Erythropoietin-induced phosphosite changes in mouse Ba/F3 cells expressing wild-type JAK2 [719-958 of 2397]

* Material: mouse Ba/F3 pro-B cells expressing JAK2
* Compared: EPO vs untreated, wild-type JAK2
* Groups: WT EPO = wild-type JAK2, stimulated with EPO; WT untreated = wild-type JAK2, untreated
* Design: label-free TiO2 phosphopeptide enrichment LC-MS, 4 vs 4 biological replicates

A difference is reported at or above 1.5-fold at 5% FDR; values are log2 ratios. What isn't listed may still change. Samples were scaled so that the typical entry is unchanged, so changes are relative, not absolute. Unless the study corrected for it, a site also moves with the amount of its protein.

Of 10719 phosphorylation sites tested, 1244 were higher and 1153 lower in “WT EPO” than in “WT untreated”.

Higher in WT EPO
symbol	residue	accession	protein	log2_fold_change
Mybbp1a	T1251	Q7TPV4	Myb-binding protein 1A	+1.9
Nfatc3	S344	P97305	Nuclear factor of activated T-cells, cytoplasmic 3	+1.9
Eif5b	S183	Q05D44	Eukaryotic translation initiation factor 5B	+1.9
Pfkfb3	S459	V9GWY6		+1.9
Leo1	S278	Q5XJE5	RNA polymerase-associated protein LEO1	+1.9
Pfkfb3	S453	V9GWY6		+1.9
Katnip	S509	Q8C753	Katanin-interacting protein	+1.9
Hnrnpa2b1	S102	O88569	Heterogeneous nuclear ribonucleoproteins A2/B1	+1.9
Ubtf	S484	P25976	Nucleolar transcription factor 1	+1.9
Mcm3	S738	P25206	DNA replication licensing factor MCM3	+1.9
Triobp	S661	Q99KW3	TRIO and F-actin-binding protein	+1.9
Numa1	S2008	E9Q7G0	Nuclear mitotic apparatus protein 1	+1.9
Gsk3a	S21	Q2NL51	Glycogen synthase kinase-3 alpha	+1.9
Pxn	S83	Q8VI36	Paxillin	+1.9
Pbrm1	S948	Q8BSQ9	Protein polybromo-1	+1.9
Ppp4r2	S226	Q0VGB7	Serine/threonine-protein phosphatase 4 regulatory subunit 2	+1.9
Nfix	S265	P70257	Nuclear factor 1 X-type	+1.9
Abcf1	S706	Q6P542	ATP-binding cassette sub-family F member 1	+1.9
Ankrd17	S1936	Q99NH0	Ankyrin repeat domain-containing protein 17	+1.9
Mki67	S2934	E9PVX6	Proliferation marker protein Ki-67	+1.9
Mki67	S1356	E9PVX6	Proliferation marker protein Ki-67	+1.9
Ppp1r18	S412	Q8BQ30	Phostensin	+1.9
Chd8	S2040	Q09XV5	Chromodomain-helicase-DNA-binding protein 8	+1.9
Itfg2	S104	Q91WI7	KICSTOR complex protein ITFG2	+1.9
Scaper	S184	F8VQ70	S phase cyclin A-associated protein in the ER	+1.9
Fip1l1	T481	Q9D824	Pre-mRNA 3'-end-processing factor FIP1	+1.9
Rb1	S617	P13405	Retinoblastoma-associated protein	+1.9
Ttf1	S439	Q62187	Transcription termination factor 1	+1.9
Abi1	S225	Q8CBW3	Abl interactor 1	+1.9
Fam111a	S8	Q9D2L9	Serine protease FAM111A	+1.9
Leo1	S280	Q5XJE5	RNA polymerase-associated protein LEO1	+1.9
Ppp4r3a	S728	Q6P2K6	Serine/threonine-protein phosphatase 4 regulatory subunit 3A	+1.9
Stk17b	S10	Q8BG48	Serine/threonine-protein kinase 17B	+1.8
Cdca7l	S136	Q922M5	Cell division cycle-associated 7-like protein	+1.8
Rsrc2	S155	A2RTL5	Arginine/serine-rich coiled-coil protein 2	+1.8
Plekhg3	S1141	Q4VAC9	Pleckstrin homology domain-containing family G member 3	+1.8
Ahi1	T978	Q8K3E5	Jouberin	+1.8
Ranbp3	S148	Q9CT10	Ran-binding protein 3	+1.8
Bmp2k	S1087	Q91Z96	BMP-2-inducible protein kinase	+1.8
Gab2	S532	Q9Z1S8	GRB2-associated-binding protein 2	+1.8
Limk2	S298	O54785	LIM domain kinase 2	+1.8
Irag1	S382	Q9WUX5	Inositol 1,4,5-triphosphate receptor associated 1	+1.8
Caap1	S68	Q8VDY9	Caspase activity and apoptosis inhibitor 1	+1.8
Szt2	S1650	A2A9C3	KICSTOR complex protein SZT2	+1.8
Tsc1	S592	Q9EP53	Hamartin	+1.8
Thoc2	S1217	B1AZI6	THO complex subunit 2	+1.8
Phf2	S1060	Q9WTU0	Lysine-specific demethylase PHF2	+1.8
Usp10	S223	P52479	Ubiquitin carboxyl-terminal hydrolase 10	+1.8
Zfyve16	S884	Q80U44	Zinc finger FYVE domain-containing protein 16	+1.8
Srrm1	S260	Q52KI8	Serine/arginine repetitive matrix protein 1	+1.8
Ppp1r11	T111	Q8K1L5	E3 ubiquitin-protein ligase PPP1R11	+1.8
Top2a	S1105	Q01320	DNA topoisomerase 2-alpha	+1.8
Utp18	T217	Q5SSI6	U3 small nucleolar RNA-associated protein 18 homolog	+1.8
Rnf113a1	S6	Q8R3P8	Ring finger protein 113A1	+1.8
Ppp2r5c	S497	Q60996	Serine/threonine-protein phosphatase 2A 56 kDa regulatory subunit gamma isoform	+1.8
Atg2b	S494	Q80XK6	Autophagy-related protein 2 homolog B	+1.8
Msh6	S62	P54276	DNA mismatch repair protein Msh6	+1.8
Nfil3	S301	O08750	Nuclear factor interleukin-3-regulated protein	+1.8
Dsn1	S107	Q9CYC5	Kinetochore-associated protein DSN1 homolog	+1.8
Lrrc47	S430	Q505F5	Leucine-rich repeat-containing protein 47	+1.8
Cdc27	S365	A2A6Q5	Cell division cycle protein 27 homolog	+1.8
Nfic	S339	P70255	Nuclear factor 1 C-type	+1.8
Morc2a	S854	Q69ZX6	ATPase MORC2A	+1.8
Mtf2	S401	Q02395	Metal-response element-binding transcription factor 2	+1.8
Dbnl	S291	Q62418	Drebrin-like protein	+1.7
Aurkb	S17	O70126	Aurora kinase B	+1.7
Cep170b	S421	Q80U49	Centrosomal protein of 170 kDa protein B	+1.7
Tex2	S269	Q6ZPJ0	Testis-expressed protein 2	+1.7
Gigyf2	S26	Q6Y7W8	GRB10-interacting GYF protein 2	+1.7
Rhbdf2	S83	Q80WQ6	Inactive rhomboid protein 2	+1.7
Mycn	S157	P03966	N-myc proto-oncogene protein	+1.7
Dnttip2	S353	Q8R2M2	Deoxynucleotidyltransferase terminal-interacting protein 2	+1.7
Dennd4a	S1152	E9Q8V6	DENN domain containing 4A	+1.7
Larp1	S743	Q6ZQ58	La-related protein 1	+1.7
Tbc1d5	S563	Q80XQ2	TBC1 domain family member 5	+1.7
Map3k3	S337 and/or S340	Q61084	Mitogen-activated protein kinase kinase kinase 3	+1.7
Tbc1d2b	S959	Q3U0J8	TBC1 domain family member 2B	+1.7
Xrn2	S470	Q9DBR1	5'-3' exoribonuclease 2	+1.7
Srrm2	S1683	Q8BTI8	Serine/arginine repetitive matrix protein 2	+1.7
Zc3h14	S343	Q8BJ05	Zinc finger CCCH domain-containing protein 14	+1.7
Atg2b	S496	Q80XK6	Autophagy-related protein 2 homolog B	+1.7
Gigyf2	S30	Q6Y7W8	GRB10-interacting GYF protein 2	+1.7
Brd4	S1086	Q9ESU6	Bromodomain-containing protein 4	+1.7
Smg7	S732	Q5RJH6	Nonsense-mediated mRNA decay factor SMG7	+1.7
Rexo1	S487	Q7TT28	RNA exonuclease 1 homolog	+1.7
Eya3	S194	P97480	Protein phosphatase EYA3	+1.7
Srpk2	S487	O54781	SRSF protein kinase 2	+1.7
Smchd1	S755	Q6P5D8	Structural maintenance of chromosomes flexible hinge domain-containing protein 1	+1.7
Riox1	S107	Q9JJF3	Ribosomal oxygenase 1	+1.7
Hmgn1	S24	P18608	Non-histone chromosomal protein HMG-14	+1.7
Add1	S12	Q9QYC0	Alpha-adducin	+1.7
Arhgap19	S422	Q8BRH3	Rho GTPase-activating protein 19	+1.7
Mybbp1a	S1325	Q7TPV4	Myb-binding protein 1A	+1.7
Phf6	S203	Q9D4J7	PHD finger protein 6	+1.7
Anp32b	S96	Q9EST5	Acidic leucine-rich nuclear phosphoprotein 32 family member B	+1.7
Lmtk2	S1359	Q3TYD6	Serine/threonine-protein kinase LMTK2	+1.7
Lnpk	S194	Q7TQ95	Endoplasmic reticulum junction formation protein lunapark	+1.7
Pdap1	S176	Q3UHX2	28 kDa heat- and acid-stable phosphoprotein	+1.7
Dennd4a	S1194	E9Q8V6	DENN domain containing 4A	+1.7
Nolc1	S689	E9Q5C9	Nucleolar and coiled-body phosphoprotein 1	+1.7
Fbxo30	S383	Q8BJL1	F-box only protein 30	+1.6
Srpk2	S490	O54781	SRSF protein kinase 2	+1.6
Senp7	S12	Q8BUH8	Sentrin-specific protease 7	+1.6
Hmgn2	S29	P09602	Non-histone chromosomal protein HMG-17	+1.6
Phip	S677	Q8VDD9	PH-interacting protein	+1.6
Tacc3	S347	Q9JJ11	Transforming acidic coiled-coil-containing protein 3	+1.6
Thoc5	S314	Q8BKT7	THO complex subunit 5 homolog	+1.6
Zfpm1	S397	O35615	Zinc finger protein ZFPM1	+1.6
Prkaca	T198	P05132	cAMP-dependent protein kinase catalytic subunit alpha	+1.6
Srrm2	S2224	Q8BTI8	Serine/arginine repetitive matrix protein 2	+1.6
Arhgap28	S53	Q8BN58	Rho GTPase-activating protein 28	+1.6
Bcl2l14	S139	Q9CPT0	Apoptosis facilitator Bcl-2-like protein 14	+1.6
Rif1	S387	Q6PR54	Telomere-associated protein RIF1	+1.6
Gigyf1	S28	Q99MR1	GRB10-interacting GYF protein 1	+1.6
Cbx5	S12	Q61686	Chromobox protein homolog 5	+1.6
Samsn1	S297 and/or S301	P57725	SAM domain-containing protein SAMSN-1	+1.6
Tra2a	S14	Q6PFR5	Transformer-2 protein homolog alpha	+1.6
Zc3h18	S599 and/or S601	Q0P678	Zinc finger CCCH domain-containing protein 18	+1.6
Rlim	S194	Q9WTV7	E3 ubiquitin-protein ligase RLIM	+1.6

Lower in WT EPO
gene	residue	accession	description	log2_fold_change
Arhgef11	T702	Q68FM7	Rho guanine nucleotide exchange factor 11	-1.6
Mki67	S2649	E9PVX6	Proliferation marker protein Ki-67	-1.6
Sorbs1	S55	Q62417	Sorbin and SH3 domain-containing protein 1	-1.6
Gtf2f1	T437	Q3THK3	General transcription factor IIF subunit 1	-1.6
Pnn	S450	O35691	Pinin	-1.6
Pitpnc1	S299	Q8K4R4	Cytoplasmic phosphatidylinositol transfer protein 1	-1.6
Cad	S1900	B2RQC6	Multifunctional protein CAD	-1.6
Bysl	S166	O54825	Bystin	-1.6
Zc3hav1	S257	Q3UPF5	Zinc finger CCCH-type antiviral protein 1	-1.6
Dennd6a	S16	Q8BH65	Protein DENND6A	-1.6
Wac	S64	Q924H7	WW domain-containing adapter protein with coiled-coil	-1.6
Faf1	S269	P54731	FAS-associated factor 1	-1.6
Supt6h	T1539	Q62383	Transcription elongation factor SPT6	-1.6
Ccne2	S21	Q9Z238	G1/S-specific cyclin-E2	-1.6
Micall1	S651	Q8BGT6	MICAL-like protein 1	-1.5
Appl1	S401	Q8K3H0	DCC-interacting protein 13-alpha	-1.5
Peak1	S1410	Q69Z38	Inactive tyrosine-protein kinase PEAK1	-1.5
Nbn	S508	Q9R207	Nibrin	-1.5
Srrm1	S657	Q52KI8	Serine/arginine repetitive matrix protein 1	-1.5
Krit1	S22	Q6S5J6	Krev interaction trapped protein 1	-1.5
Pgm3	S64	Q9CYR6	Phosphoacetylglucosamine mutase	-1.5
Svil	T1186	Q8K4L3	Supervillin	-1.5
Zc3hav1	S269	Q3UPF5	Zinc finger CCCH-type antiviral protein 1	-1.5
Ikzf2	S433	P81183	Zinc finger protein Helios	-1.5
Bms1	S642	Q6PGF5	BMS1 homolog, ribosome assembly protein (Yeast)	-1.5
Znf507	S186	Q6ZPY5	Zinc finger protein 507	-1.5
Samsn1	S38	P57725	SAM domain-containing protein SAMSN-1	-1.5
Clasp2	S542	Q8BRT1	CLIP-associating protein 2	-1.5
Ncor1	T1378	Q60974	Nuclear receptor corepressor 1	-1.5
Abcf1	S103	Q6P542	ATP-binding cassette sub-family F member 1	-1.5
Lsm11	S18	Q8BUV6	U7 snRNA-associated Sm-like protein LSm11	-1.5
Med1	S784	Q925J9	Mediator of RNA polymerase II transcription subunit 1	-1.5
Aff1	S183	O88573	AF4/FMR2 family member 1	-1.5
Map3k20	S687	Q9ESL4	Mitogen-activated protein kinase kinase kinase 20	-1.5
Osbpl11	S182	Q8CI95	Oxysterol-binding protein-related protein 11	-1.5
Tnks1bp1	S1611 and/or S1612	P58871	182 kDa tankyrase-1-binding protein	-1.5
Mcrip1	S18	Q3UGS4	Mapk-regulated corepressor-interacting protein 1	-1.5
Mllt1	S463	Q9ERL0	Btk-PH-domain binding protein	-1.5
Sipa1l1	S258	Q8C0T5	Signal-induced proliferation-associated 1-like protein 1	-1.5
Kmt2b	S591	O08550	Histone-lysine N-methyltransferase 2B	-1.5
Nup153	S331	E9Q3G8	Nuclear pore complex protein Nup153	-1.5
Micall1	S494	Q8BGT6	MICAL-like protein 1	-1.5
Brwd1	S1682	Q921C3	Bromodomain and WD repeat-containing protein 1	-1.5
Srrm2	S785 and/or T787	Q8BTI8	Serine/arginine repetitive matrix protein 2	-1.5
Kmt2b	S579	O08550	Histone-lysine N-methyltransferase 2B	-1.5
Eloa	S125	Q8CB77	Elongin-A	-1.5
Gse1	S80	Q3U3C9	Genetic suppressor element 1	-1.5
Kmt2b	T597	O08550	Histone-lysine N-methyltransferase 2B	-1.5
Hide1	S209	Q75VT8	Protein HIDE1	-1.5
Sipa1l1	S1087	Q8C0T5	Signal-induced proliferation-associated 1-like protein 1	-1.5
Nfrkb	S351	Q6PIJ4	Nuclear factor related to kappa-B-binding protein	-1.5
Kif18b	S677	Q6PFD6	Kinesin-like protein KIF18B	-1.5
Retreg3	S436 and/or T440	Q9CQV4	Reticulophagy regulator 3	-1.5
Tnrc18	S1053 and/or S1062	Q80WC3	Trinucleotide repeat-containing gene 18 protein	-1.5
Eif2d	S238 and/or S241	Q61211	Eukaryotic translation initiation factor 2D	-1.5
Fam117b	S51	Q3U3E2	Protein FAM117B	-1.5
Dph1	S418	Q5NCQ5	2-(3-amino-3-carboxypropyl)histidine synthase subunit 1	-1.4
Jpt1	S79	P97825	Jupiter microtubule associated homolog 1	-1.4
Ino80	S48	Q6ZPV2	Chromatin-remodeling ATPase INO80	-1.4
Rabl6	S637 and/or S638	Q5U3K5	Rab-like protein 6	-1.4
Glcci1	S96	Q8K3I9	Glucocorticoid-induced transcript 1 protein	-1.4
Rpl6	S21	P47911	Large ribosomal subunit protein eL6	-1.4
Dhx8	S248	A2A4P0	ATP-dependent RNA helicase DHX8	-1.4
Srrm2	S1453	Q8BTI8	Serine/arginine repetitive matrix protein 2	-1.4
Cbfa2t3	S297	O54972	Protein CBFA2T3	-1.4
Atrx	S590	Q61687	Transcriptional regulator ATRX	-1.4
Rab44	S580 and/or S583	Q8CB87	Ras-related protein Rab-44	-1.4
Tbc1d10a	S445	P58802	TBC1 domain family member 10A	-1.4
Ripor1	T351	Q68FE6	Rho family-interacting cell polarization regulator 1	-1.4
Kars1	S592	Q99MN1	Lysine--tRNA ligase	-1.4
Ahctf1	T1224	Q8CJF7	Protein ELYS	-1.4
Gramd4	S75	Q8CB44	GRAM domain-containing protein 4	-1.4
Mtmr12	S564	Q80TA6	Myotubularin-related protein 12	-1.4
Stip1	S481	Q60864	Stress-induced-phosphoprotein 1	-1.4
Znf385a	S160	Q8VD12	Zinc finger protein 385A	-1.4
Chd2	S1806	E9PZM4	Chromodomain-helicase-DNA-binding protein 2	-1.4
Chd2	S1800	E9PZM4	Chromodomain-helicase-DNA-binding protein 2	-1.4
Brwd1	S1752	Q921C3	Bromodomain and WD repeat-containing protein 1	-1.4
Brwd1	S1751	Q921C3	Bromodomain and WD repeat-containing protein 1	-1.4
Rprd2	T742	Q6NXI6	Regulation of nuclear pre-mRNA domain-containing protein 2	-1.4
Cd2ap	S458	Q9JLQ0	CD2-associated protein	-1.4
Hnrnpc	S232	Q9Z204	Heterogeneous nuclear ribonucleoproteins C1/C2	-1.4
Cep170b	T537	Q80U49	Centrosomal protein of 170 kDa protein B	-1.4
Med1	S1225	Q925J9	Mediator of RNA polymerase II transcription subunit 1	-1.4
Ppp2r5d	S81	Q91V89	Serine/threonine-protein phosphatase 2A 56 kDa regulatory subunit	-1.4
Map1a	S2233 and/or S2234	Q9QYR6	Microtubule-associated protein 1A	-1.4
Kansl3	S511 and/or S515	A2RSY1	KAT8 regulatory NSL complex subunit 3	-1.4
Mex3d	S495	Q3UE17	RNA-binding protein MEX3D	-1.4
Orc1	S255	Q9Z1N2	Origin recognition complex subunit 1	-1.4
Micall1	S649	Q8BGT6	MICAL-like protein 1	-1.4
Arhgap27	S632	A2AB59	Rho GTPase-activating protein 27	-1.4
Lzts2	S301	Q91YU6	Leucine zipper putative tumor suppressor 2	-1.4
Bcl10	S138	Q9Z0H7	B-cell lymphoma/leukemia 10	-1.4
Nfrkb	S347	Q6PIJ4	Nuclear factor related to kappa-B-binding protein	-1.4
Smg9	S7	Q9DB90	Nonsense-mediated mRNA decay factor SMG9	-1.4
Zmynd8	S461	Q3UH28	Zinc finger, MYND-type containing 8	-1.4
Cds2	T30	Q99L43	Phosphatidate cytidylyltransferase 2	-1.4
Srrm2	S851	Q8BTI8	Serine/arginine repetitive matrix protein 2	-1.4
Ppme1	S243	Q8BVQ5	Protein phosphatase methylesterase 1	-1.4
Tmem94	S519	Q7TSH8	Transmembrane protein 94	-1.4
Baz2a	S135	Q91YE5	Bromodomain adjacent to zinc finger domain protein 2A	-1.4
Rgs14	S199	P97492	Regulator of G-protein signaling 14	-1.3
Sltm	S906	Q8CH25	SAFB-like transcription modulator	-1.3
Senp7	S434 and/or S435	Q8BUH8	Sentrin-specific protease 7	-1.3
Dcaf6	T670	Q9DC22	DDB1- and CUL4-associated factor 6	-1.3
Dcaf6	S673	Q9DC22	DDB1- and CUL4-associated factor 6	-1.3
Pak6	S363	Q3ULB5	Serine/threonine-protein kinase PAK 6	-1.3
Aff1	S191 and/or S197	O88573	AF4/FMR2 family member 1	-1.3
Sh3bp1	T592	P55194	SH3 domain-binding protein 1	-1.3
Micall2	S659	Q3TN34	MICAL-like protein 2	-1.3
Arid3a	T132	Q62431	AT-rich interactive domain-containing protein 3A	-1.3
Sipa1l1	S1387	Q8C0T5	Signal-induced proliferation-associated 1-like protein 1	-1.3
Srek1ip1	S94	Q4V9W2	Protein SREK1IP1	-1.3
Cblb	S480	Q3TTA7	E3 ubiquitin-protein ligase CBL-B	-1.3
Sipa1l1	S1687	Q8C0T5	Signal-induced proliferation-associated 1-like protein 1	-1.3
Sptan1	S1031	P16546	Spectrin alpha chain, non-erythrocytic 1	-1.3
Cdc20	T106	Q9JJ66	Cell division cycle protein 20 homolog	-1.3
Cd300lf	S229	Q6SJQ7	CMRF35-like molecule 1	-1.3
Mdc1	S1128 and/or T1132	Q5PSV9	Mediator of DNA damage checkpoint protein 1	-1.3

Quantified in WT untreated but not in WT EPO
symbol	site	accession	protein	replicates_detected
Mdc1	S1017	Q5PSV9	Mediator of DNA damage checkpoint protein 1	4/4
Dlgap5	T617 and/or S620	Q8K4R9	Disks large-associated protein 5	4/4